Title: Saccharomyces cerevisiae GAR1, H/ACA ribonucleoprotein complex subunit GAR1

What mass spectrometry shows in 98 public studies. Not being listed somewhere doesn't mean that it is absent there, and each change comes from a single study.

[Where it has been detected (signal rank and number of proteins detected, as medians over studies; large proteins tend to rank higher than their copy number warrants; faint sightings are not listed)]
- cultured cells | rank 770 of 3000 (81 studies, middle half 590 to 1100)
- colonies | rank 780 of 2500 (1 study)
- meiotic cells | rank 1100 of 2600 (1 study)

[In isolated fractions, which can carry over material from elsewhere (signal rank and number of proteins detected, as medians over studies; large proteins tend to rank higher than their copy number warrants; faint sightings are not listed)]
- cultured cells, pellet fraction (high molecular weight complexes) | rank 18 of 830 (1 study)
- cultured cells, 24,000 g pellet | rank 110 of 3400 (1 study)
- cultured cells, 12,000 g pellet | rank 120 of 3600 (1 study)
- cultured cells, 78,000 g pellet | rank 130 of 2800 (1 study)
- cultured cells, 6,000 g pellet | rank 160 of 4000 (1 study)
- cultured cells, 1,000 g pellet | rank 260 of 3900 (1 study)
- cultured cells, chromatin | rank 300 of 4000 (1 study)
- cultured cells, size-exclusion fraction 5 (high molecular weight) | rank 130 of 610 (1 study)
- cultured cells, nucleus | rank 340 of 3300 (1 study)
- cultured cells, 3,000 g pellet | rank 380 of 3900 (1 study)
- cultured cells, size-exclusion fraction 6 (high molecular weight) | rank 150 of 580 (1 study)
- cultured cells, cytosol | rank 400 of 2600 (1 study)
- cultured cells, insoluble fraction | rank 440 of 3000 (2 studies, 430 to 450)
- cultured cells, soluble fraction | rank 420 of 2700 (2 studies, 390 to 450)
- cultured cells, carbonate-washed membranes | rank 560 of 2900 (1 study)
- cultured cells, ribosomes | rank 460 of 1900 (1 study)
- cultured cells, ER membranes, Rtn1 immunoisolation | rank 430 of 1600 (1 study)
- cultured cells, mitochondria | rank 690 of 3500 (2 studies, 300 to 1100)
- cultured cells, vacuoles | rank 540 of 2000 (1 study)
- cultured cells, crude membranes | rank 780 of 3500 (1 study)

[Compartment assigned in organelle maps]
- nucleus | yeast cells

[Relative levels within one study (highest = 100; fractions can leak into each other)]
- fractions of cultured cells: ER membranes, Rtn1 immunoisolation 100, carbonate-washed membranes 55, crude membranes 40, whole 19
- fractions of cultured cells: 100 kDa filter retentate 100, 30 kDa filter retentate 24, 50 kDa filter retentate 5
- fractions of cultured cells: 24,000 g pellet 100, 78,000 g pellet 81, 12,000 g pellet 76, 6,000 g pellet 53, down to cytosol 16

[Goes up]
- Saccharomyces cerevisiae cells | 2 h recovery vs YPE growth, wild type | 1.5× (n=3)

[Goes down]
- wild-type Saccharomyces cerevisiae cells grown in SCD medium | tunicamycin (4 h) vs untreated | 1.8× (n=4)
- wild-type Saccharomyces cerevisiae cells grown in SCD medium | tunicamycin (4 h) vs untreated, in rpn4 deletion cells | 1.8× (n=4)
- Saccharomyces cerevisiae cells grown in synthetic complete glucose medium | ups1Δ vs wild type | 1.6× (n=4)
- chromatin fraction of alpha-factor G1-arrested Saccharomyces cerevisiae cells | Zeocin vs untreated, in wild-type cells | 2.9× (n=3)
- Saccharomyces cerevisiae cells | 42 °C for 60 min vs 25 °C, Hsf1-depleted Msn2/4-deleted cells | 1.7× (n=3)
- Saccharomyces cerevisiae anchor-away strain cells | 42 °C for 30 min vs 25 °C, Hsf1-depleted Msn2/4-deleted cells | 1.7× (n=3)
- clarified lysate of Saccharomyces cerevisiae BY4742 cells from log-phase culture | desiccated and rehydrated soluble fraction vs total lysate | 1.8× (n=3)
- Saccharomyces cerevisiae cells | ethanol vs glucose as carbon source, wild type | 2.2× (n=4)
- haploid Saccharomyces cerevisiae cells grown in SCD medium | prior heat shock vs no heat shock, 1 h glucose starvation | 1.6× (n=4)
- haploid Saccharomyces cerevisiae cells grown in SCD medium | prior heat shock vs no heat shock, 1 h glucose starvation with antimycin A | 1.7× (n=4)
- mitochondria isolated from Saccharomyces cerevisiae YPH499 cells | 37 °C vs 23 °C in wild type | 2.5× (n=4)

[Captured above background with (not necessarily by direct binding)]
- anti-myc immunoprecipitates from Saccharomyces cerevisiae cells | Nhp2-myc pull-down vs control pull-down | 160× (n=3)
- TAP-tag purifications from Saccharomyces cerevisiae cells vs total protein extract of Saccharomyces cerevisiae cells | Dhh1-TAP pull-down vs total extract | 13× (n=3)
- TAP-tag purifications from Saccharomyces cerevisiae cells vs total protein extract of Saccharomyces cerevisiae cells | Lsm1-TAP pull-down vs total extract | 9.2× (n=3)
- TAP-tag purifications from Saccharomyces cerevisiae cells vs total protein extract of Saccharomyces cerevisiae cells | Pat1-TAP pull-down vs total extract | 10× (n=3)
- Saccharomyces cerevisiae eIF2A-TAP strain with catalytic-dead Xrn1 (D206A), grown in YPGlu medium | eIF2A-TAP pull-down vs total lysate input | 2.3× (n=6)
- anti-Myc pull-downs from Saccharomyces cerevisiae cells | Myc-tagged N-terminal deletion Stm1 pull-down vs control pull-down | quantified only in Stm1 deltaN (n=3)
- anti-FLAG pull-downs from Saccharomyces cerevisiae cells | FLAG-tagged Jlp2 pull-down vs HA-tagged Jlp2 control | 11× (n=4)

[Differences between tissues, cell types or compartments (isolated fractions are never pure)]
- high-speed sedimentation fractions of cross-linked lysate of Saccharomyces cerevisiae cells expressing Myc-tagged Tpk3 | pellet vs supernatant fraction, unstressed | quantified only in pellet unstressed (n=3)

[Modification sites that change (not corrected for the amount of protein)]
- S28 phosphorylation (P28007): Saccharomyces cerevisiae BY4741 cells | starvation vs exponential growth | 9.1× higher (n=2)